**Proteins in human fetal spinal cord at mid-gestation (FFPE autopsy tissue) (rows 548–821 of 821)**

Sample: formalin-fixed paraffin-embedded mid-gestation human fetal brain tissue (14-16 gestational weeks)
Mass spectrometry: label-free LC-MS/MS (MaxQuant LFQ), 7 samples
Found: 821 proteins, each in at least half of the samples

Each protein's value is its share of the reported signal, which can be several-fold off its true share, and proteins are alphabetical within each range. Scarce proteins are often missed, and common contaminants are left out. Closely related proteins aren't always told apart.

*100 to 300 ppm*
AARS1 (Alanine--tRNA ligase, cytoplasmic); ACAT2 (Acetyl-CoA acetyltransferase, cytosolic); ACBD7 (Acyl-CoA-binding domain-containing protein 7); ACYP1 (Acylphosphatase-1); AKAP12 (A-kinase anchor protein 12); ARL3 (ADP-ribosylation factor-like protein 3); CALB2 (Calretinin); CAPN1 (Calpain-1 catalytic subunit); CDH2 (Cadherin-2); CEP170 (Centrosomal protein of 170 kDa); DARS1 (Aspartate--tRNA ligase, cytoplasmic); FGG (Fibrinogen gamma chain); HSP90AB2P (Putative heat shock protein HSP 90-beta 2); KIF5B (Kinesin-1 heavy chain); NCDN (Neurochondrin); NHERF1 (Na(+)/H(+) exchange regulatory cofactor NHE-RF1); NONO (Non-POU domain-containing octamer-binding protein); OTUB1 (Ubiquitin thioesterase OTUB1); PA2G4 (Proliferation-associated protein 2G4); PFDN6 (Prefoldin subunit 6); PGM2L1 (Glucose 1,6-bisphosphate synthase); PSIP1 (PC4 and SFRS1-interacting protein); PSMC3 (26S proteasome regulatory subunit 6A); RPS21 (Small ribosomal subunit protein eS21); SH3BGRL (Adapter SH3BGRL); SRRM2 (Serine/arginine repetitive matrix protein 2); SV2A (Synaptic vesicle glycoprotein 2A); TAGLN2 (Transgelin-2); TMPO (Lamina-associated polypeptide 2, isoforms beta/gamma).
TRA2A (Transformer-2 protein homolog alpha); TRA2B (Transformer-2 protein homolog beta); TUFM (Elongation factor Tu, mitochondrial); VCL (Vinculin); VTN (Vitronectin).

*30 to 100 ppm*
ABHD10 (Palmitoyl-protein thioesterase ABHD10, mitochondrial); ABI1 (Abl interactor 1); ABI2 (Abl interactor 2); ACLY (ATP-citrate synthase); ACTR1A (Alpha-centractin); ACTR3 (Actin-related protein 3); ADD3 (Gamma-adducin); AGRN (Agrin); ALDH2 (Aldehyde dehydrogenase, mitochondrial); ALDH7A1 (Alpha-aminoadipic semialdehyde dehydrogenase); ALYREF (THO complex subunit 4); ANPEP (Aminopeptidase N); ANXA3 (Annexin A3); ANXA4 (Annexin A4); AP2A2 (AP-2 complex subunit alpha-2).
APMAP (Adipocyte plasma membrane-associated protein); ARHGAP1 (Rho GTPase-activating protein 1); ARPC3 (Actin-related protein 2/3 complex subunit 3); ATIC (Bifunctional purine biosynthesis protein ATIC); ATXN10 (Ataxin-10); AVIL (Advillin); BLVRA (Biliverdin reductase A); BRSK1 (Serine/threonine-protein kinase BRSK1); CAMK2A (Calcium/calmodulin-dependent protein kinase type II subunit alpha); CAMSAP3 (Calmodulin-regulated spectrin-associated protein 3); CAPS (Calcyphosin); CASK (Peripheral plasma membrane protein CASK); CAT (Catalase); CKAP4 (Cytoskeleton-associated protein 4); CLIC1 (Chloride intracellular channel protein 1).
CLSTN1 (Calsyntenin-1); CLVS2/CLVS1 (Clavesin-2); CMPK1 (UMP-CMP kinase); COL14A1 (Collagen alpha-1(XIV) chain); COL6A2 (Collagen alpha-2(VI) chain); COPA (Coatomer subunit alpha); COPG1 (Coatomer subunit gamma-1); CPE (Carboxypeptidase E); CPNE1 (Copine-1); CPNE5/CPNE9/CPNE8 (Copine-5); CRIP2 (Cysteine-rich protein 2); CRTAC1 (Cartilage acidic protein 1); CSNK2A1/CSNK2A3 (Casein kinase II subunit alpha); DCLK2 (Serine/threonine-protein kinase DCLK2); DDB1 (DNA damage-binding protein 1).
DDX1 (ATP-dependent RNA helicase DDX1); DDX3X/DDX3Y (ATP-dependent RNA helicase DDX3X); DDX5 (Probable ATP-dependent RNA helicase DDX5); DLG4 (Disks large homolog 4); DNAJC6 (Auxilin); DPP3 (Dipeptidyl peptidase 3); DTD1 (D-aminoacyl-tRNA deacylase 1); EEF1A2 (Elongation factor 1-alpha 2); EEF1E1 (Eukaryotic translation elongation factor 1 epsilon-1); EFNB3 (Ephrin-B3); EIF3A (Eukaryotic translation initiation factor 3 subunit A); EIF4H (Eukaryotic translation initiation factor 4H); ELAVL3 (ELAV-like protein 3); EPB41L2 (Band 4.1-like protein 2); ERP44 (Endoplasmic reticulum resident protein 44).
FAM171A2 (Protein FAM171A2); FDPS (Farnesyl pyrophosphate synthase); FGA (Fibrinogen alpha chain); FLNB (Filamin-B); FXR1 (RNA-binding protein FXR1); GART (Trifunctional purine biosynthetic protein adenosine-3); GLUL (Glutamine synthetase); GPHN (Gephyrin); GRHPR (Glyoxylate reductase/hydroxypyruvate reductase); GSS (Glutathione synthetase); GUK1 (Guanylate kinase); HMGB2 (High mobility group protein B2); HNRNPA0 (Heterogeneous nuclear ribonucleoprotein A0); HP (Haptoglobin); HSDL1 (Inactive hydroxysteroid dehydrogenase-like protein 1).
HSPA4L (Heat shock 70 kDa protein 4L); HSPG2 (Basement membrane-specific heparan sulfate proteoglycan core protein); HUWE1 (E3 ubiquitin-protein ligase HUWE1); IDH1 (Isocitrate dehydrogenase [NADP] cytoplasmic); IGBP1 (Immunoglobulin-binding protein 1); IGKC (Immunoglobulin kappa constant); IGSF3 (Immunoglobulin superfamily member 3); ILF3 (Interleukin enhancer-binding factor 3); ISOC1 (Isochorismatase domain-containing protein 1); ITIH2 (Inter-alpha-trypsin inhibitor heavy chain H2); KIF21A (Kinesin-like protein KIF21A); KIF5C (Kinesin heavy chain isoform 5C); LAP3 (Cytosol aminopeptidase); LASP1 (LIM and SH3 domain protein 1); LEMD2 (LEM domain-containing protein 2).
LLGL1 (Lethal(2) giant larvae protein homolog 1); LMNA (Prelamin-A/C); LSM2 (U6 snRNA-associated Sm-like protein LSm2); MACF1 (Microtubule-actin cross-linking factor 1, isoforms 1/2/3/4/5); MAP7D1 (MAP7 domain-containing protein 1); MAPK3 (Mitogen-activated protein kinase 3); MARCKS (Myristoylated alanine-rich C-kinase substrate); MBLAC2 (Acyl-coenzyme A thioesterase MBLAC2); MCAM (Cell surface glycoprotein MUC18); MECP2 (Methyl-CpG-binding protein 2); MTCH2 (Mitochondrial carrier homolog 2); MTHFD1 (C-1-tetrahydrofolate synthase, cytoplasmic); NDUFA13 (NADH dehydrogenase [ubiquinone] 1 alpha subcomplex subunit 13); NDUFB4 (NADH dehydrogenase [ubiquinone] 1 beta subcomplex subunit 4); NDUFV1 (NADH dehydrogenase [ubiquinone] flavoprotein 1, mitochondrial).
NECAB2 (N-terminal EF-hand calcium-binding protein 2); NECTIN2 (Nectin-2); NEO1 (Neogenin); NRGN (Neurogranin); NRXN1 (Neurexin-1); NRXN2 (Neurexin-2); OGA (Protein O-GlcNAcase); P4HB (Protein disulfide-isomerase); PABPC4 (Polyadenylate-binding protein 4); PABPN1/BCL2L2 (Polyadenylate-binding protein 2); PAFAH1B1 (Platelet-activating factor acetylhydrolase IB subunit beta); PAK2 (Serine/threonine-protein kinase PAK 2); PCP4 (Calmodulin regulator protein PCP4); PDAP1 (28 kDa heat- and acid-stable phosphoprotein); PDCD6IP (Programmed cell death 6-interacting protein).
PDHB (Pyruvate dehydrogenase E1 component subunit beta, mitochondrial); PGM1 (Phosphoglucomutase-1); PHF24 (PHD finger protein 24); PHYHIPL (Phytanoyl-CoA hydroxylase-interacting protein-like); PIP4K2A (Phosphatidylinositol 5-phosphate 4-kinase type-2 alpha); PLCB1 (1-phosphatidylinositol 4,5-bisphosphate phosphodiesterase beta-1); PLXNA1 (Plexin-A1); PLXNA4 (Plexin-A4); PMVK (Phosphomevalonate kinase); POSTN (Periostin); PPFIA3 (Liprin-alpha-3); PPIB (Peptidyl-prolyl cis-trans isomerase B); PPP2R2A (Serine/threonine-protein phosphatase 2A 55 kDa regulatory subunit B alpha isoform); PPP2R5E (Serine/threonine-protein phosphatase 2A 56 kDa regulatory subunit epsilon isoform); PRDX4 (Peroxiredoxin-4).
PRKCB (Protein kinase C beta type); PRKRA (Interferon-inducible double-stranded RNA-dependent protein kinase activator A); PSAT1 (Phosphoserine aminotransferase); PSMB2 (Proteasome subunit beta type-2); PSMB3 (Proteasome subunit beta type-3); PSMC2 (26S proteasome regulatory subunit 7); PSMC5 (26S proteasome regulatory subunit 8); PSMC6 (26S proteasome regulatory subunit 10B); PSMD2 (26S proteasome non-ATPase regulatory subunit 2); PTBP1 (Polypyrimidine tract-binding protein 1); PTBP2 (Polypyrimidine tract-binding protein 2); PTPN11 (Tyrosine-protein phosphatase non-receptor type 11); RAB5A (Ras-related protein Rab-5A); RAB5B (Ras-related protein Rab-5B); RALA (Ras-related protein Ral-A).
RAP1GDS1 (Rap1 GTPase-GDP dissociation stimulator 1); RBBP4 (Histone-binding protein RBBP4); RDX (Radixin); RPL13A/RPL13AP3 (Large ribosomal subunit protein uL13); RPL14 (Large ribosomal subunit protein eL14); RPL27 (Large ribosomal subunit protein eL27); RPL29 (Large ribosomal subunit protein eL29); RPL4 (Large ribosomal subunit protein uL4); RPLP2 (Large ribosomal subunit protein P2); RPS12 (Small ribosomal subunit protein eS12); RPS24 (Small ribosomal subunit protein eS24); RPS5 (Small ribosomal subunit protein uS7); SBDS (Ribosome maturation protein SBDS); SCARB2 (Lysosome membrane protein 2); SELENBP1 (Methanethiol oxidase).
SERPINB9/SERPINB8 (Serpin B9); SEZ6L (Seizure 6-like protein); SF3B3 (Splicing factor 3B subunit 3); SFXN3 (Sideroflexin-3); SH3GLB2 (Endophilin-B2); SHPK (Sedoheptulokinase); SIAE (Sialate O-acetylesterase); SLC25A12 (Electrogenic aspartate/glutamate antiporter SLC25A12, mitochondrial); SLC25A5 (ADP/ATP translocase 2); SLIRP (SRA stem-loop-interacting RNA-binding protein, mitochondrial); SNCA (Alpha-synuclein); SNCB (Beta-synuclein); SND1 (Staphylococcal nuclease domain-containing protein 1); SNRPA1 (U2 small nuclear ribonucleoprotein A'); SNX12 (Sorting nexin-12).
SRC (Proto-oncogene tyrosine-protein kinase Src); SRI (Sorcin); SSBP1 (Single-stranded DNA-binding protein, mitochondrial); SSR4 (Translocon-associated protein subunit delta); STX12 (Syntaxin-12); STX1A (Syntaxin-1A); SUGT1 (Protein SGT1 homolog); SYN3 (Synapsin-3); SYNCRIP (Heterogeneous nuclear ribonucleoprotein Q); SYNGR3 (Synaptogyrin-3); SYNJ1 (Synaptojanin-1); SYNM (Synemin); TARS1 (Threonine--tRNA ligase 1, cytoplasmic); TLN2 (Talin-2); TOP2B (DNA topoisomerase 2-beta).
TP53BP1 (TP53-binding protein 1); TPP1 (Tripeptidyl-peptidase 1); TPPP (Tubulin polymerization-promoting protein); TRMT112 (Multifunctional methyltransferase subunit TRM112-like protein); TSTD1 (Thiosulfate:glutathione sulfurtransferase); TTC9 (Tetratricopeptide repeat protein 9A); TTYH1 (Protein tweety homolog 1); TXNDC17 (Thioredoxin domain-containing protein 17); UBE2G1 (Ubiquitin-conjugating enzyme E2 G1); UBE2K (Ubiquitin-conjugating enzyme E2 K); UFM1 (Ubiquitin-fold modifier 1); UGDH (UDP-glucose 6-dehydrogenase); UQCRC2 (Cytochrome b-c1 complex subunit 2, mitochondrial); VAPA (Vesicle-associated membrane protein-associated protein A); VPS4A (Vacuolar protein sorting-associated protein 4A).
VWA5A (von Willebrand factor A domain-containing protein 5A); WASF1 (Actin-binding protein WASF1); YBX1 (Y-box-binding protein 1).

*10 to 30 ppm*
ACTN1 (Alpha-actinin-1); AHNAK (Neuroblast differentiation-associated protein AHNAK); C12orf57 (Protein C10); CAP1 (Adenylyl cyclase-associated protein 1); CCT7 (T-complex protein 1 subunit eta); CNP (2',3'-cyclic-nucleotide 3'-phosphodiesterase); CRYAB (Alpha-crystallin B chain); CSPG4 (Chondroitin sulfate proteoglycan 4).
FLOT1 (Flotillin-1); GLIPR2 (Golgi-associated plant pathogenesis-related protein 1); HDHD2 (Haloacid dehalogenase-like hydrolase domain-containing protein 2); LGALS3 (Galectin-3); MYH9 (Myosin-9); MYO18A (Unconventional myosin-XVIIIa); NHERF2 (Na(+)/H(+) exchange regulatory cofactor NHE-RF2); NLGN3 (Neuroligin-3).
PITPNM1 (Membrane-associated phosphatidylinositol transfer protein 1); RBFOX2/RBFOX1 (RNA binding protein fox-1 homolog 2); RELCH (RAB11-binding protein RELCH); SIRPA/SIRPB1 (Tyrosine-protein phosphatase non-receptor type substrate 1); SNX27 (Sorting nexin-27); TGFBI (Transforming growth factor-beta-induced protein ig-h3); TJP1 (Tight junction protein 1); TLN1 (Talin-1).
TUBA4A (Tubulin alpha-4A chain).

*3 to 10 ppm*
FBN1 (Fibrillin-1).

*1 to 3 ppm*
MBP (Myelin basic protein).